== armc9, LisH domain-containing protein ARMC9 in Danio rerio ==

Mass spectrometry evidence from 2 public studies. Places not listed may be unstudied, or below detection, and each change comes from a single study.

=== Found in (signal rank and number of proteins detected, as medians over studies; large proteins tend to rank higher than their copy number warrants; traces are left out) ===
• sperm: rank 2500 of 4700 (1 study)

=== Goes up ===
• day 28 (late stationary phase) vs day 4 (early exponential phase) — zebrafish PAC2 embryonic cell line cultured cells — 1.8-fold (n=3)
• day 18 (early stationary phase) vs day 7 (mid-exponential phase) — zebrafish PAC2 embryonic cell line cultured cells — 2.3-fold (n=3)